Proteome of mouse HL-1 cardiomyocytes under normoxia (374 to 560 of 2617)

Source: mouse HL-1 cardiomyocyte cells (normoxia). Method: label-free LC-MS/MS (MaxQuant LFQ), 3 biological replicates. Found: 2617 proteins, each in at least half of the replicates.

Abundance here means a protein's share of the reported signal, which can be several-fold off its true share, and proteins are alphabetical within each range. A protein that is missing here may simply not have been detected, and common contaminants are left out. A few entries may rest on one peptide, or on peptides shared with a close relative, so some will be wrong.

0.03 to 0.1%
A0A087WQH8; Acot7 (Cytosolic acyl coenzyme A thioester hydrolase); Arpc2 (Actin-related protein 2/3 complex subunit 2); Cand1 (Cullin-associated NEDD8-dissociated protein 1); Cbx3/Cbx1 (Chromobox protein homolog 3); Cd44 (CD44 antigen); Copa (Coatomer subunit alpha); Csde1 (Cold shock domain-containing protein E1); Eif3b (Eukaryotic translation initiation factor 3 subunit B); Eif3d (Eukaryotic translation initiation factor 3 subunit D); Eif4g1 (Eukaryotic translation initiation factor 4 gamma 1).
Elavl1 (ELAV-like protein 1); Elob (Elongin-B); Eloc (Elongin-C); G3bp1 (Ras GTPase-activating protein-binding protein 1); Gars1 (Glycine--tRNA ligase); Got1 (Aspartate aminotransferase, cytoplasmic); Gpd2 (Glycerol-3-phosphate dehydrogenase, mitochondrial); Hspg2 (Basement membrane-specific heparan sulfate proteoglycan core protein); Lap3 (Cytosol aminopeptidase); Mcm3 (DNA replication licensing factor MCM3); Mcm7 (DNA replication licensing factor MCM7).
Mybbp1a (Myb-binding protein 1A); Nfkb2 (Nuclear factor NF-kappa-B p100 subunit); Park7 (Parkinson disease protein 7 homolog); Pfkl (ATP-dependent 6-phosphofructokinase, liver type); Prdx4 (Peroxiredoxin-4); Psma6 (Proteasome subunit alpha type-6); Psmb3 (Proteasome subunit beta type-3); Psmc1 (26S proteasome regulatory subunit 4); Psmc4 (26S proteasome regulatory subunit 6B); Psmd1 (26S proteasome non-ATPase regulatory subunit 1); Rangap1 (Ran GTPase-activating protein 1).
Rbbp4 (Histone-binding protein RBBP4); Rbbp7 (Histone-binding protein RBBP7); Rbm14 (RNA-binding protein 14); Rbmxl1 (RNA binding motif protein, X-linked-like-1); Rpl19 (Large ribosomal subunit protein eL19); Rpl31 (Large ribosomal subunit protein eL31); Rpl35 (Large ribosomal subunit protein uL29); Rpl9 (Large ribosomal subunit protein uL6); Rps24 (Small ribosomal subunit protein eS24); Rtcb (RNA-splicing ligase RtcB homolog); Rtn4 (Reticulon-4).
Sars1 (Serine--tRNA ligase, cytoplasmic); Septin11 (Septin-11); Septin7 (Septin-7); Sumo2/Sumo3 (Small ubiquitin-related modifier 2); Tuba1b (Tubulin alpha-1B chain); Usp14 (Ubiquitin carboxyl-terminal hydrolase 14).

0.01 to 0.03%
Abhd1 (Protein ABHD1); Acaa2 (3-ketoacyl-CoA thiolase, mitochondrial); Acadl (Long-chain specific acyl-CoA dehydrogenase, mitochondrial); Actr1a (Alpha-centractin); Actr2 (Actin-related protein 2); Afg2a/Katnal2 (ATPase family gene 2 protein homolog A); Aimp1 (Aminoacyl tRNA synthase complex-interacting multifunctional protein 1); Alyref/Alyref2 (THO complex subunit 4); Arcn1 (Coatomer subunit delta); Arl3 (ADP-ribosylation factor-like protein 3); Arpc3 (Actin-related protein 2/3 complex subunit 3); Arpc5 (Actin-related protein 2/3 complex subunit 5); Atp1a1 (Sodium/potassium-transporting ATPase subunit alpha-1); Atp5pf (ATP synthase peripheral stalk subunit F6, mitochondrial); Bag3 (BAG family molecular chaperone regulator 3); Banf1 (Barrier-to-autointegration factor).
Basp1 (Brain acid soluble protein 1); Cacybp (Calcyclin-binding protein); Cad (Multifunctional protein CAD); Canx (Calnexin); Capns1/Capns2 (Calpain small subunit 1); Capza2 (F-actin-capping protein subunit alpha-2); Cavin1 (Caveolae-associated protein 1); Ccs (Copper chaperone for superoxide dismutase); Cdc42/Rhoq/Rhoj (Cell division control protein 42 homolog); Cdv3 (Protein CDV3); Cops4 (COP9 signalosome complex subunit 4); Cryab (Alpha-crystallin B chain); Cstb (Cystatin-B); Ctnnd1 (Catenin delta-1); Dctn2 (Dynactin subunit 2); Dctn3 (Dynactin subunit 3).
Ddb1 (DNA damage-binding protein 1); Ddx1 (ATP-dependent RNA helicase DDX1); Ddx17 (Probable ATP-dependent RNA helicase DDX17); Dynll1/Dynll2 (Dynein light chain 1, cytoplasmic); Eftud2 (116 kDa U5 small nuclear ribonucleoprotein component); Eif2s2 (Eukaryotic translation initiation factor 2 subunit 2); Eif3f (Eukaryotic translation initiation factor 3 subunit F); Eif6 (Eukaryotic translation initiation factor 6); Epb41l2 (Band 4.1-like protein 2); Esyt1 (Extended synaptotagmin-1); Etfb (Electron transfer flavoprotein subunit beta); Ezr (Ezrin); Fdps/Rusc1 (Farnesyl pyrophosphate synthase); Fxr1 (RNA-binding protein FXR1); Glipr2 (Golgi-associated plant pathogenesis-related protein 1); Glo1 (Lactoylglutathione lyase).
Gspt1 (Eukaryotic peptide chain release factor GTP-binding subunit ERF3A); Gsta4 (Glutathione S-transferase A4); H1-4 (Histone H1.4); H1-5 (Histone H1.5); H2az2/H2az1 (Histone H2A.V); Hadhb (Trifunctional enzyme subunit beta, mitochondrial); Hdgf (Hepatoma-derived growth factor); Hmga1 (High mobility group protein HMG-I/HMG-Y); Hnrnpa0 (Heterogeneous nuclear ribonucleoprotein A0); Hspa4l (Heat shock 70 kDa protein 4L); Hsph1 (Heat shock protein 105 kDa); Hyou1 (Hypoxia up-regulated protein 1); Idh1 (Isocitrate dehydrogenase [NADP] cytoplasmic); Idh3a (Isocitrate dehydrogenase [NAD] subunit alpha, mitochondrial); Ifit1 (Antiviral innate immune response effector IFIT1); Immt (MICOS complex subunit Mic60).
Ipo5 (Importin-5); Kars1 (Lysine--tRNA ligase); Kif5b/Kif5a (Kinesin-1 heavy chain); Lars1 (Leucine--tRNA ligase, cytoplasmic); Lgals3bp (Galectin-3-binding protein); Lrrc59 (Leucine-rich repeat-containing protein 59); Map1b (Microtubule-associated protein 1B); Marcks (Myristoylated alanine-rich C-kinase substrate); Mat2a/Mat1a (S-adenosylmethionine synthase isoform type-2); Mcm2 (DNA replication licensing factor MCM2); Mcm4/Mcm8 (DNA replication licensing factor MCM4); Myh10 (Myosin-10); Ncor2 (Nuclear receptor corepressor 2); Ndrg1 (Protein NDRG1); Niban2 (Protein Niban 2); Nudc (Nuclear migration protein nudC).
Oat (Ornithine aminotransferase, mitochondrial); Ogdh (2-oxoglutarate dehydrogenase complex component E1); P4ha2 (Prolyl 4-hydroxylase subunit alpha-2); Pacsin2 (Protein kinase C and casein kinase substrate in neurons protein 2); Pafah1b1 (Platelet-activating factor acetylhydrolase IB subunit beta); Pdlim4 (PDZ and LIM domain protein 4); Pdlim5 (PDZ and LIM domain protein 5); Plaa (Phospholipase A-2-activating protein); Ppp2ca (Serine/threonine-protein phosphatase 2A catalytic subunit alpha isoform); Prdm16 (Histone-lysine N-methyltransferase PRDM16); Prkcsh (Glucosidase 2 subunit beta); Psma2 (Proteasome subunit alpha type-2); Psma4 (Proteasome subunit alpha type-4); Psmb1 (Proteasome subunit beta type-1); Psmd14 (26S proteasome non-ATPase regulatory subunit 14); Psmd4 (26S proteasome non-ATPase regulatory subunit 4).
Psme2 (Proteasome activator complex subunit 2); Rab11b/Rab11a/Rab25 (Ras-related protein Rab-11B); Rab7a (Ras-related protein Rab-7a); Rcn1 (Reticulocalbin-1); Rpl28 (Large ribosomal subunit protein eL28); Rpl34 (Large ribosomal subunit protein eL34); Rpl36a (Large ribosomal subunit protein eL42); Rpn1 (Dolichyl-diphosphooligosaccharide--protein glycosyltransferase subunit 1); Rps15a (Small ribosomal subunit protein uS8); Rps29 (Small ribosomal subunit protein uS14); Ruvbl1 (RuvB-like 1); S100a11 (Protein S100-A11); Sec31a (Protein transport protein Sec31A); Sf3a1 (Splicing factor 3A subunit 1); Sf3b1 (Splicing factor 3B subunit 1); Sf3b2 (Splicing factor 3B subunit 2).
Sh3bgrl (Adapter Sh3bgrl); Snrnp70 (U1 small nuclear ribonucleoprotein 70 kDa); Snrpn/Snrpb (Small nuclear ribonucleoprotein-associated protein N); Snu13 (NHP2-like protein 1); Snx3 (Sorting nexin-3); Srrm2 (Serine/arginine repetitive matrix protein 2); Srsf10 (Serine/arginine-rich splicing factor 10); Srsf3 (Serine/arginine-rich splicing factor 3); Srsf7 (Serine/arginine-rich splicing factor 7); Stmn1 (Stathmin); Tagln2 (Transgelin-2); Tars1 (Threonine--tRNA ligase 1, cytoplasmic); Thop1 (Thimet oligopeptidase); Timm9 (Mitochondrial import inner membrane translocase subunit Tim9); Trap1 (Heat shock protein 75 kDa, mitochondrial); Tufm (Elongation factor Tu, mitochondrial).
Txnrd1 (Thioredoxin reductase 1, cytoplasmic); Ube2n/Ube2t (Ubiquitin-conjugating enzyme E2 N); Ube2v1 (Ubiquitin-conjugating enzyme E2 variant 1); Upf1 (Regulator of nonsense transcripts 1); Uqcrc2 (Cytochrome b-c1 complex subunit 2, mitochondrial); Usp5 (Ubiquitin carboxyl-terminal hydrolase 5); Vapb (Vesicle-associated membrane protein-associated protein B); Xpnpep1 (Xaa-Pro aminopeptidase 1); Ywhab (14-3-3 protein beta/alpha).